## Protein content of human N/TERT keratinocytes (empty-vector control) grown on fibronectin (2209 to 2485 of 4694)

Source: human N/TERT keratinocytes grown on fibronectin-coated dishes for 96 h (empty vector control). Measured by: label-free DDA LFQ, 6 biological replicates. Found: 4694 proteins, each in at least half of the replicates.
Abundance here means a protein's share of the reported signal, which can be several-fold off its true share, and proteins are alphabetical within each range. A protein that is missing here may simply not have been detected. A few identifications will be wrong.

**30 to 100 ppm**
AAAS (Aladin); AATF (Protein AATF); AFDN (Afadin); AFG2A (ATPase family gene 2 protein homolog A); AGO2 (Protein argonaute-2); AGRN (Agrin); AKR1C2 (Aldo-keto reductase family 1 member C2); ANAPC7 (Anaphase-promoting complex subunit 7); ANKHD1 (Ankyrin repeat and KH domain-containing protein 1).
ANKRD17 (Ankyrin repeat domain-containing protein 17); ANLN (Anillin); APP (Amyloid-beta precursor protein); AREG (Amphiregulin); ARHGAP29 (Rho GTPase-activating protein 29); ARHGEF7 (Rho guanine nucleotide exchange factor 7); ARIH1 (E3 ubiquitin-protein ligase ARIH1); ARL2 (ADP-ribosylation factor-like protein 2); ARPP19 (cAMP-regulated phosphoprotein 19).
ATL2 (Atlastin-2); ATP5ME (ATP synthase F(0) complex subunit e, mitochondrial); ATP5MJ (ATP synthase F(0) complex subunit j, mitochondrial); B4DLN1 (Mitochondrial dicarboxylate carrier); BAG2 (BAG family molecular chaperone regulator 2); BAZ1B (Tyrosine-protein kinase BAZ1B); BCAR3 (Breast cancer anti-estrogen resistance protein 3); BDH1 (D-beta-hydroxybutyrate dehydrogenase, mitochondrial); BEND5 (BEN domain-containing protein 5).
BRK1 (Protein BRICK1); CARMIL1 (F-actin-uncapping protein LRRC16A); CASP3 (Caspase-3); CBL (E3 ubiquitin-protein ligase CBL); CBS (Cystathionine beta-synthase); CC2D1A (Coiled-coil and C2 domain-containing protein 1A); CD99 (CD99 antigen); CDC73 (Parafibromin); CDK6 (Cyclin-dependent kinase 6).
CFL2 (Cofilin-2); CHERP (Calcium homeostasis endoplasmic reticulum protein); CHLSN (Protein cholesin); CHMP1A (Charged multivesicular body protein 1a); CHMP5 (Charged multivesicular body protein 5); CHTOP (Chromatin target of PRMT1 protein); CIAO2B (Cytosolic iron-sulfur assembly component 2B); CIRBP (Cold-inducible RNA-binding protein); CMAS (N-acylneuraminate cytidylyltransferase).
COA7 (Cytochrome c oxidase assembly factor 7); COG7 (Conserved oligomeric Golgi complex subunit 7); COMMD8 (COMM domain-containing protein 8); COPS7A (COP9 signalosome complex subunit 7a); COPS7B (COP9 signalosome complex subunit 7b); COX6C (Cytochrome c oxidase subunit 6C); COX7C (Cytochrome c oxidase subunit 7C, mitochondrial); CPS1 (Carbamoyl-phosphate synthase [ammonia], mitochondrial); CPSF3 (Cleavage and polyadenylation specificity factor subunit 3).
CTR9 (RNA polymerase-associated protein CTR9 homolog); DAP (Death-associated protein 1); DBT (Lipoamide acyltransferase component of branched-chain alpha-keto acid dehydrogenase complex, mitochondrial); DCUN1D1 (DCN1-like protein 1); DDX54 (ATP-dependent RNA helicase DDX54); DHRS4 (Dehydrogenase/reductase SDR family member 4); DNAJC11 (DnaJ homolog subfamily C member 11); DNTTIP2 (Deoxynucleotidyltransferase terminal-interacting protein 2); DOHH (Deoxyhypusine hydroxylase).
DPM1 (Dolichol-phosphate mannosyltransferase subunit 1); DPY30 (Protein dpy-30 homolog); DPYSL3 (Dihydropyrimidinase-related protein 3); DRAP1 (Dr1-associated corepressor); EIF4EBP1 (Eukaryotic translation initiation factor 4E-binding protein 1); ELP3 (Elongator complex protein 3); EPS15L1 (Epidermal growth factor receptor substrate 15-like 1); ERMP1 (Endoplasmic reticulum metallopeptidase 1); EXOC5 (Exocyst complex component 5).
EXOC6B (Exocyst complex component 6B); EXOC7 (Exocyst complex component 7); EXOSC1 (Exosome complex component CSL4); EXOSC2 (Exosome complex component RRP4); EXOSC3 (Exosome complex component RRP40); EXOSC6 (Exosome complex component MTR3); F11R (Junctional adhesion molecule A); FAHD1 (Oxaloacetate tautomerase FAHD1, mitochondrial); FAM50A (Protein FAM50A).
FAM91A1 (Protein FAM91A1); FHOD1 (FH1/FH2 domain-containing protein 1); FLOT2 (Flotillin-2); FLRT3 (Leucine-rich repeat transmembrane protein FLRT3); FOCAD (Focadhesin); FOXK1 (Forkhead box protein K1); FXR2 (RNA-binding protein FXR2); GATD1 (Glutamine amidotransferase-like class 1 domain-containing protein 1); GLDC (Glycine dehydrogenase (decarboxylating), mitochondrial).
GMDS (GDP-mannose 4,6 dehydratase); GNA11 (Guanine nucleotide-binding protein subunit alpha-11); GNAI3 (Guanine nucleotide-binding protein G(i) subunit alpha-3); GNL2 (Nucleolar GTP-binding protein 2); GOSR1 (Golgi SNAP receptor complex member 1); GRN (Progranulin); GTF3C4 (General transcription factor 3C polypeptide 4); GYG1 (Glycogenin-1); H1-3 (Histone H1.3).
HIBCH (3-hydroxyisobutyryl-CoA hydrolase, mitochondrial); HIP1R (Huntingtin-interacting protein 1-related protein); HMGN4 (High mobility group nucleosome-binding domain-containing protein 4); HOMER3 (Homer protein homolog 3); HRAS (GTPase HRas); HSPA14 (Heat shock 70 kDa protein 14); IK (Protein Red); ILKAP (Integrin-linked kinase-associated serine/threonine phosphatase 2C); INTS3 (Integrator complex subunit 3).
INTS7 (Integrator complex subunit 7); IRF2BP2 (Interferon regulatory factor 2-binding protein 2); ISOC1 (Isochorismatase domain-containing protein 1); IST1 (IST1 homolog); ITPR2 (Inositol 1,4,5-trisphosphate-gated calcium channel ITPR2); KDM1A (Lysine-specific histone demethylase 1A); KLC2 (Kinesin light chain 2); KRT10 (Keratin, type I cytoskeletal 10); KRT15 (Keratin, type I cytoskeletal 15).
KYNU (Kynureninase); LAMTOR2 (Ragulator complex protein LAMTOR2); LARS2 (Leucine--tRNA ligase, mitochondrial); LEMD3 (Inner nuclear membrane protein Man1); LIMK2 (LIM domain kinase 2); LSG1 (Large subunit GTPase 1 homolog); LSM1 (U6 snRNA-associated Sm-like protein LSm1); LSM3 (U6 snRNA-associated Sm-like protein LSm3); LSM6 (U6 snRNA-associated Sm-like protein LSm6).
LTN1 (E3 ubiquitin-protein ligase listerin); LZIC (Protein LZIC); MAP1S (Microtubule-associated protein 1S); MAP4K4 (Mitogen-activated protein kinase kinase kinase kinase 4); MCCC2 (Methylcrotonoyl-CoA carboxylase beta chain, mitochondrial); MCU (Calcium uniporter protein, mitochondrial); METTL1 (tRNA (guanine-N(7)-)-methyltransferase); MFN2 (Mitofusin-2); MGME1 (Mitochondrial genome maintenance exonuclease 1).
MIPEP (Mitochondrial intermediate peptidase); MMUT (Methylmalonyl-CoA mutase, mitochondrial); MOCS3 (Adenylyltransferase and sulfurtransferase MOCS3); MPHOSPH10 (U3 small nucleolar ribonucleoprotein protein MPP10); MPI (Mannose-6-phosphate isomerase); MPRIP (Myosin phosphatase Rho-interacting protein); MRPL10 (Large ribosomal subunit protein uL10m); MRPL19 (Large ribosomal subunit protein bL19m); MRPL24 (Large ribosomal subunit protein uL24m).
MRPL43 (Large ribosomal subunit protein mL43); MRPL46 (Large ribosomal subunit protein mL46); MRPL50 (Large ribosomal subunit protein mL50); MRPL9 (Large ribosomal subunit protein bL9m); MRPS17 (Small ribosomal subunit protein uS17m); MRPS18B (Small ribosomal subunit protein mS40); MRPS25 (Small ribosomal subunit protein mS25); MRPS30 (Large ribosomal subunit protein mL65); MRPS34 (Small ribosomal subunit protein mS34).
MRPS5 (Small ribosomal subunit protein uS5m); MRPS6 (Small ribosomal subunit protein bS6m); NAA35 (N-alpha-acetyltransferase 35, NatC auxiliary subunit); NAPG (Gamma-soluble NSF attachment protein); NAV1 (Neuron navigator 1); NDUFS6 (NADH dehydrogenase [ubiquinone] iron-sulfur protein 6, mitochondrial); NDUFV2 (NADH dehydrogenase [ubiquinone] flavoprotein 2, mitochondrial); NEK9 (Serine/threonine-protein kinase Nek9); NENF (Neudesin).
NLE1 (Notchless protein homolog 1); NOB1 (RNA-binding protein NOB1); NOC3L (Nucleolar complex protein 3 homolog); NOP10 (H/ACA ribonucleoprotein complex subunit 3); NRAS (GTPase NRas); NT5C3A (Cytosolic 5'-nucleotidase 3A); NTMT1 (N-terminal Xaa-Pro-Lys N-methyltransferase 1); NTPCR (Cancer-related nucleoside-triphosphatase); NUFIP2 (FMR1-interacting protein NUFIP2).
NUP35 (Nucleoporin NUP35); NUP43 (Nucleoporin Nup43); NUP58 (Nucleoporin p58/p45); NUP88 (Nuclear pore complex protein Nup88); OSBPL8 (Oxysterol-binding protein-related protein 8); P3H1 (Prolyl 3-hydroxylase 1); PACSIN3 (Protein kinase C and casein kinase substrate in neurons protein 3); PANK4 (4'-phosphopantetheine phosphatase); PDCL3 (Phosducin-like protein 3).
PDP1 ([Pyruvate dehydrogenase [acetyl-transferring]]-phosphatase 1, mitochondrial); PELO (Protein pelota homolog); PFDN4 (Prefoldin subunit 4); PHF6 (PHD finger protein 6); PIK3R4 (Phosphoinositide 3-kinase regulatory subunit 4); PIN4 (Peptidyl-prolyl cis-trans isomerase NIMA-interacting 4); PLEKHA5 (Pleckstrin homology domain-containing family A member 5); POLR1D (DNA-directed RNA polymerases I and III subunit RPAC2); POLR2C (DNA-directed RNA polymerase II subunit RPB3).
POLR2G (DNA-directed RNA polymerase II subunit RPB7); POLR2H (DNA-directed RNA polymerases I, II, and III subunit RPABC3); PPIL3 (Peptidyl-prolyl cis-trans isomerase-like 3); PPM1F (Protein phosphatase 1F); PPP2R5E (Serine/threonine-protein phosphatase 2A 56 kDa regulatory subunit epsilon isoform); PPP4R3A (Serine/threonine-protein phosphatase 4 regulatory subunit 3A); PRKAB1 (5'-AMP-activated protein kinase subunit beta-1); PRMT3 (Protein arginine N-methyltransferase 3); PRNP (Major prion protein).
PROCR (Endothelial protein C receptor); PURA (Transcriptional activator protein Pur-alpha); PUS7 (Pseudouridylate synthase 7 homolog); RAB8A (Ras-related protein Rab-8A); RABGGTB (Geranylgeranyl transferase type-2 subunit beta); RALA (Ras-related protein Ral-A); RAP2B (Ras-related protein Rap-2b); RASA1 (Ras GTPase-activating protein 1); RBM10 (RNA-binding protein 10).
RBM17 (Splicing factor 45); RBM28 (RNA-binding protein 28); RBX1 (E3 ubiquitin-protein ligase RBX1); RELA (Transcription factor p65); REPS1 (RalBP1-associated Eps domain-containing protein 1); RHEB (GTP-binding protein Rheb); RNF114 (E3 ubiquitin-protein ligase RNF114); RPF2 (Ribosome production factor 2 homolog); RPL22L1 (Ribosomal protein eL22-like).
RPP30 (Ribonuclease P protein subunit p30); S100A9 (Protein S100-A9); SACM1L (Phosphatidylinositol-3-phosphatase SAC1); SCYL1 (N-terminal kinase-like protein); SEL1L (Protein sel-1 homolog 1); SERF2 (Small EDRK-rich factor 2); SERPINE1 (Plasminogen activator inhibitor 1); SF3B4 (Splicing factor 3B subunit 4); SH3BP1 (SH3 domain-binding protein 1).
SLTM (SAFB-like transcription modulator); SMAD2 (Mothers against decapentaplegic homolog 2); SMARCE1 (SWI/SNF-related matrix-associated actin-dependent regulator of chromatin subfamily E member 1); SNX27 (Sorting nexin-27); SOAT1 (Sterol O-acyltransferase 1); SOD2 (Superoxide dismutase [Mn], mitochondrial); SPART (Spartin); SPCS1 (Signal peptidase complex subunit 1); SPECC1L (Cytospin-A).
SPTLC2 (Serine palmitoyltransferase 2); SRP19 (Signal recognition particle 19 kDa protein); SSR3 (Translocon-associated protein subunit gamma); STAT2 (Signal transducer and activator of transcription 2); STAT6 (Signal transducer and activator of transcription 6); STK26 (Serine/threonine-protein kinase 26); STRN3 (Striatin-3); STX5 (Syntaxin-5); STX7 (Syntaxin-7).
STXBP1 (Syntaxin-binding protein 1); SUMF2 (Inactive C-alpha-formylglycine-generating enzyme 2); SUMO1 (Small ubiquitin-related modifier 1); SUPT6H (Transcription elongation factor SPT6); SYAP1 (Synapse-associated protein 1); TAP1 (Antigen peptide transporter 1); THUMPD1 (THUMP domain-containing protein 1); TIMM10 (Mitochondrial import inner membrane translocase subunit Tim10); TMED5 (Transmembrane emp24 domain-containing protein 5).
TMEM87A (Transmembrane protein 87A); TOR1AIP2 (Torsin-1A-interacting protein 2); TP63 (Tumor protein 63); TPMT (Thiopurine S-methyltransferase); TRAPPC3 (Trafficking protein particle complex subunit 3); TRIM56 (E3 ubiquitin-protein ligase TRIM56); TRIP11 (Thyroid receptor-interacting protein 11); TRMT6 (tRNA (adenine(58)-N(1))-methyltransferase non-catalytic subunit TRM6); TTN (Titin).
TTPAL (Alpha-tocopherol transfer protein-like); UBE2R2 (Ubiquitin-conjugating enzyme E2 R2); UBR1 (E3 ubiquitin-protein ligase UBR1); UTP18 (U3 small nucleolar RNA-associated protein 18 homolog); UTP4 (U3 small nucleolar RNA-associated protein 4 homolog); VPS33A (Vacuolar protein sorting-associated protein 33A); VPS45 (Vacuolar protein sorting-associated protein 45); WASHC4 (WASH complex subunit 4); WASHC5 (WASH complex subunit 5).
XRN1 (5'-3' exoribonuclease 1); YES1 (Tyrosine-protein kinase Yes); YLPM1 (YLP motif-containing protein 1); YTHDF1 (YTH domain-containing family protein 1); ZC3H14 (Zinc finger CCCH domain-containing protein 14); ZFP36L2 (mRNA decay activator protein ZFP36L2); ZNF598 (E3 ubiquitin-protein ligase ZNF598).